== VIT_18s0001g06330 (14-3-3-like protein) in Vitis vinifera ==

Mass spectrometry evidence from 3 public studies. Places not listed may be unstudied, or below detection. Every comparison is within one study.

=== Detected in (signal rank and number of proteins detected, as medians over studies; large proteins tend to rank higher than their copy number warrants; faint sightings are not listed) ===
  leaf petiole  no. 86 of 3900 (1 study)
  leaf petiole (Vitis vinifera with Grapevine red blotch virus)  no. 130 of 4000 (1 study)
  berry skin (Vitis vinifera with Vitis berlandieri with Vitis riparia)  no. 160 of 1000 (1 study)
  berry skin (Vitis vinifera with Vitis labrusca)  no. 160 of 820 (1 study)
  berry skin  no. 200 of 1000 (1 study)
  leaf (Vitis vinifera with Grapevine red blotch virus)  no. 420 of 3000 (1 study)
  leaf  no. 440 of 2900 (1 study)
  young leaf  no. 540 of 2400 (1 study)
  young leaf (Vitis vinifera with Grapevine red blotch virus)  no. 800 of 2400 (1 study)

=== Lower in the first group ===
  post-veraison vs pre-veraison — berry mesocarp of Niagara Rosada grapevine — 1.8x (n=3)